Mus musculus Gsk3b Glycogen synthase kinase-3 beta (entries 1 to 187 of 375)

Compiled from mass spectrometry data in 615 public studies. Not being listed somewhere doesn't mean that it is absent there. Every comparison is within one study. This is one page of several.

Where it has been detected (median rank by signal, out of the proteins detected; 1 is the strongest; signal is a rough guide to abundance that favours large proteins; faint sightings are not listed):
- cortical neurons — no. 480 of 4900 (9 studies, middle half 450 to 610)
- hippocampal neurons — no. 600 of 7300 (2 studies, 440 to 760)
- embryonic cerebral cortex — no. 550 of 6200 (2 studies, 340 to 760)
- primary neurons — no. 560 of 5000 (2 studies, 400 to 720)
- cortico-hippocampal neurons — no. 500 of 3800 (1 study)
- spinal cord stem cell cultures — no. 650 of 4900 (1 study)
- forebrain excitatory neurons — no. 670 of 4700 (1 study)
- dentate gyrus — no. 620 of 3800 (2 studies, 390 to 850)
- cultured hippocampal neurons — no. 670 of 4400 (1 study)
- cortical neurons (Mus musculus with West Nile virus) — no. 710 of 4800 (1 study)
- muscle-tendon junction — no. 600 of 3400 (1 study)
- striatum — no. 740 of 4900 (10 studies, middle half 690 to 910)
- cerebral cortex — no. 730 of 4400 (16 studies, middle half 570 to 830)
- prefrontal cortex — no. 820 of 5600 (4 studies, 640 to 1200)
- podocytes — no. 820 of 5500 (2 studies, 640 to 990)
- brainstem — no. 790 of 5000 (2 studies, 470 to 1100)
- corpus callosum — no. 850 of 5100 (2 studies, 740 to 950)
- lung fibroblasts — no. 1000 of 7100 (1 study)
- thalamus — no. 870 of 5200 (2 studies, 820 to 910)
- glomeruli — no. 1200 of 9700 (1 study)
- midbrain — no. 880 of 5100 (1 study)
- ventral tegmental area — no. 710 of 3200 (1 study)
- cerebellum — no. 840 of 4500 (10 studies, middle half 700 to 910)
- hippocampus — no. 810 of 4200 (45 studies, middle half 630 to 940)
- mixed forebrain culture — no. 730 of 3300 (1 study)
- medial prefrontal cortex — no. 630 of 2400 (1 study)
- tenocytes — no. 1000 of 6200 (1 study)
- frontal cortex — no. 870 of 4200 (3 studies, 750 to 1100)
- circle of Willis — no. 850 of 4000 (1 study)
- brain — no. 920 of 4700 (44 studies, middle half 780 to 1100)
- posterior presomitic mesoderm — no. 1200 of 7400 (1 study)
- cortex — no. 810 of 3400 (4 studies, 530 to 1100)
- anterior presomitic mesoderm — no. 1200 of 7500 (1 study)
- hypothalamus — no. 910 of 3900 (9 studies, middle half 850 to 1200)
- dorsal root ganglion — no. 1400 of 7900 (3 studies, 710 to 1600)
- spinal cord — no. 880 of 3300 (5 studies, 630 to 1300)
- olfactory bulb — no. 940 of 3600 (3 studies, 510 to 1100)
- embryo head — no. 1300 of 7400 (1 study)
- somites — no. 1400 of 7500 (1 study)
- neural retina — no. 1200 of 6200 (2 studies, 1100 to 1400)
- neural progenitor cells — no. 770 of 2400 (3 studies, 690 to 2200)
- intestinal crypts — no. 1100 of 4100 (1 study)
- neocortex — no. 1200 of 5100 (1 study)
- kidney glomerulus — no. 1600 of 8800 (1 study)
- nucleus accumbens — no. 750 of 1900 (3 studies, 720 to 870)
- cortical cultures — no. 900 of 2700 (2 studies, 450 to 1400)
- spinal cord neural stem cells — no. 1300 of 5400 (1 study)
- retina — no. 1100 of 3800 (14 studies, middle half 1000 to 1500)
- peripheral nerve — no. 1000 of 2900 (1 study)
- MIN6 cells — no. 1700 of 8300 (1 study)
- retinal progenitor cells — no. 1300 of 4700 (1 study)
- pancreatic cancer organoids — no. 1400 of 5100 (1 study)
- left ventricle — no. 1300 of 4800 (5 studies, 900 to 1600)
- thoracic aorta — no. 1700 of 7900 (1 study)
- right atrium — no. 1500 of 5500 (2 studies, 1300 to 1600)
- left atrium — no. 1400 of 5300 (2 studies, 1300 to 1600)
- tendon — no. 1200 of 3600 (1 study)
- cancer-associated fibroblasts — no. 1500 of 5500 (1 study)
- right ventricle — no. 1400 of 4900 (3 studies, 1400 to 1500)
- forebrain — no. 1400 of 4700 (2 studies, 740 to 2000)
- B16 cells — no. 1500 of 5600 (1 study)
- cardiomyocytes — no. 1500 of 5800 (2 studies, 1200 to 1900)
- lung — no. 1500 of 5700 (18 studies, middle half 1300 to 2100)
- caudate putamen — no. 770 of 1500 (1 study)
- primary myoblasts — no. 1600 of 6000 (1 study)
- glomerular endothelial cells — no. 1300 of 4000 (1 study)
- mesangial cells — no. 1200 of 3500 (1 study)
- fibroblasts — no. 1700 of 6400 (2 studies, 1500 to 2000)
- medial forebrain bundle — no. 820 of 1500 (1 study)
- pluripotent stem cells — no. 1800 of 7000 (1 study)
- sciatic nerve — no. 1600 of 5500 (6 studies, 960 to 2000)
- ventral mesencephalon — no. 840 of 1500 (1 study)
- heart left ventricle — no. 1500 of 4600 (4 studies, 940 to 2400)
- inhibitory forebrain neurons — no. 1400 of 3800 (1 study)
- LM3 cells — no. 1700 of 5800 (1 study)
- soleus muscle — no. 1500 of 4600 (4 studies, 1100 to 1700)
- embryonic fibroblasts — no. 1600 of 5000 (25 studies, middle half 1300 to 1900)
- C2C12 cells — no. 1700 of 6100 (2 studies, 1700 to 1800)
- cardiac outflow tract — no. 1800 of 6200 (1 study)
- neuroblastoma tumor — no. 2100 of 8200 (2 studies, 2000 to 2200)
- mIMCD-3 cells — no. 1600 of 5100 (2 studies, 1100 to 2200)
- MEF cells — no. 1600 of 5100 (1 study)
- E0771 cells — no. 1800 of 6000 (1 study)
- skeletal muscle fibers — no. 940 of 1700 (2 studies, 870 to 1000)
- pericytes — no. 1600 of 5000 (1 study)
- pancreas — no. 2000 of 7400 (2 studies, 1400 to 2600)
- GT1-7 cells — no. 1400 of 3700 (1 study)
- cultured microglia — no. 1900 of 7000 (1 study)
- skeletal muscle — no. 1400 of 3700 (12 studies, middle half 1100 to 1800)
- thymus — no. 2100 of 7800 (3 studies, 1700 to 2100)
- neural stem cells — no. 1500 of 4000 (3 studies, 790 to 2000)
- gonadal white adipocytes — no. 2000 of 7600 (1 study)
- diaphragm — no. 1800 of 6100 (1 study)
- stomach — no. 2100 of 7700 (3 studies, 2000 to 2700)
- head — no. 1800 of 5800 (1 study)
- cortical cultures (Mus musculus with Human alphaherpesvirus 1) — no. 1500 of 4100 (1 study)
- muscle — no. 1400 of 3500 (2 studies, 1300 to 1500)
- lung tumor — no. 1700 of 5000 (2 studies, 1600 to 1700)
- skin fibroblasts — no. 1800 of 5400 (1 study)
- cytotoxic T cells — no. 2000 of 6600 (5 studies, 1600 to 3100)
- Purkinje cells — no. 1300 of 2600 (1 study)
- tail tendon — no. 1200 of 2300 (1 study)
- hippocampal CA pyramidal cell layer — no. 1500 of 3800 (1 study)
- B16-F10 cells — no. 2100 of 7400 (1 study)
- motor cortex — no. 1100 of 2100 (1 study)
- LLC cells — no. 1800 of 5500 (1 study)
- cortical thymic epithelial cells — no. 1300 of 2900 (1 study)
- heart — no. 1600 of 4100 (27 studies, middle half 1400 to 2000)
- natural killer cells — no. 1700 of 4600 (1 study)
- alveolar type 2 cells — no. 1500 of 3700 (1 study)
- liver endothelial cells — no. 1600 of 4100 (1 study)
- subcutaneous adipose tissue — no. 2400 of 8700 (1 study)
- bone marrow-derived macrophages — no. 1900 of 5600 (10 studies, middle half 1600 to 2100)
- lymph node fibroblastic reticular cells — no. 1300 of 2800 (1 study)
- Pfa1 embryonic fibroblasts — no. 1300 of 2800 (1 study)
- liver sinusoidal endothelial cells — no. 2100 of 6500 (1 study)
- Neuro-2a cells — no. 1900 of 5200 (2 studies, 1300 to 2400)
- dentate gyrus granule cell layer — no. 1600 of 3700 (1 study)
- visceral adipose tissue — no. 2500 of 8700 (1 study)
- glomerulus — no. 1700 of 4100 (4 studies, 1400 to 2400)
- C2C12 myoblasts — no. 1100 of 1700 (1 study)
- preosteoclasts — no. 2000 of 5600 (1 study)
- peritoneal macrophages — no. 2200 of 6800 (1 study)
- calvarial osteoblasts — no. 1900 of 4800 (1 study)
- mammary tumor cells — no. 1400 of 2700 (1 study)
- pancreatic islets — no. 2300 of 7200 (4 studies, 2200 to 2800)
- cecum — no. 1800 of 4200 (1 study)
- bEnd.3 cells — no. 2000 of 5300 (2 studies, 1900 to 2000)
- Pfa1 cells — no. 1700 of 4100 (1 study)
- immortalized bone marrow-derived macrophages — no. 1900 of 4800 (4 studies, 1800 to 3200)
- lymph node T cells — no. 2300 of 7000 (1 study)
- paw skin — no. 2300 of 6900 (2 studies, 2100 to 2400)
- heart infarct border zone — no. 1500 of 2900 (1 study)
- muscle stem cells — no. 2100 of 5900 (2 studies, 1900 to 2400)
- iKras PDAC cells — no. 2000 of 5100 (1 study)
- NCU10K cells — no. 1700 of 3600 (1 study)
- granulosa cells — no. 1600 of 3200 (1 study)
- astrocytes — no. 2300 of 6800 (2 studies, 2100 to 2600)
- colon epithelial cells — no. 2400 of 6800 (3 studies, 1300 to 2800)
- MutuDC cells — no. 2300 of 6400 (1 study)
- ovary — no. 2400 of 6900 (2 studies, 2000 to 2800)
- nucleus pulposus — no. 1900 of 4300 (1 study)
- lung neutrophils — no. 1800 of 4000 (2 studies, 1400 to 2200)
- gastrocnemius muscle — no. 1700 of 3400 (5 studies, 1200 to 2100)
- CT26 cells — no. 1300 of 2100 (1 study)
- quadriceps muscle — no. 2000 of 4700 (2 studies, 1800 to 2300)
- reticulocytes — no. 1500 of 2500 (1 study)
- spleen — no. 2400 of 6600 (11 studies, middle half 2200 to 2600)
- proximal colon — no. 2300 of 5900 (1 study)
- intestine — no. 2600 of 7600 (3 studies, 2000 to 4300)
- pancreatic epithelial cells — no. 2200 of 5400 (1 study)
- T-cell blasts — no. 1900 of 4100 (1 study)
- AML12 cells — no. 2200 of 5600 (2 studies, 2100 to 2400)
- NIH-3T3 cells — no. 2200 of 5300 (6 studies, 1400 to 3300)
- distal colon — no. 2300 of 6000 (1 study)
- MPC3 cells — no. 1500 of 2500 (1 study)
- NSC-34 cells — no. 2400 of 6300 (1 study)
- BMA3.1A7 cells — no. 2300 of 5500 (1 study)
- small cell lung cancer cells — no. 2300 of 5700 (1 study)
- immortalized macrophages — no. 2100 of 4900 (1 study)
- adipose tissue — no. 2500 of 6500 (1 study)
- splenic red pulp macrophages — no. 2500 of 6400 (1 study)
- blood progenitor cells — no. 2800 of 8300 (1 study)
- 3T3-L1 adipocytes — no. 1700 of 3000 (1 study)
- cortical astrocytes — no. 2500 of 6500 (1 study)
- ileum — no. 2400 of 6100 (1 study)
- jejunum — no. 2300 of 5400 (3 studies, 1900 to 2500)
- osteoclasts — no. 1800 of 3400 (1 study)
- Hoxb8-derived macrophages — no. 2100 of 4300 (1 study)
- epididymal white adipose tissue — no. 2300 of 5500 (4 studies, 1800 to 3500)
- naive CD4+ T cells — no. 2100 of 4500 (1 study)
- C2C12 myotubes — no. 2000 of 3800 (3 studies, 1900 to 2500)
- aorta — no. 2100 of 4400 (3 studies, 370 to 2400)
- colon (Mus musculus with Citrobacter rodentium) — no. 2200 of 4700 (1 study)
- RAW264.7 cells — no. 2300 of 5300 (3 studies, 1800 to 3300)
- colon — no. 2000 of 3900 (9 studies, middle half 1800 to 2100)
- spermatocytes — no. 2700 of 7000 (1 study)
- BV-2 cells — no. 2600 of 6200 (3 studies, 2600 to 2800)
- Ba/F3 cells — no. 2400 of 5300 (2 studies, 2000 to 2800)
- γδT17 cells — no. 2600 of 6100 (1 study)
- alveolar macrophages — no. 2100 of 4000 (1 study)
- bone marrow — no. 2900 of 7600 (2 studies, 2400 to 3300)
- rectus femoris muscle — no. 1700 of 2700 (1 study)
- back skin — no. 2000 of 3600 (1 study)
- gastric epithelial cells — no. 2200 of 4400 (1 study)
- T cells — no. 2800 of 6800 (2 studies, 2500 to 3000)
- blastocyst — no. 2300 of 4400 (3 studies, 2200 to 2600)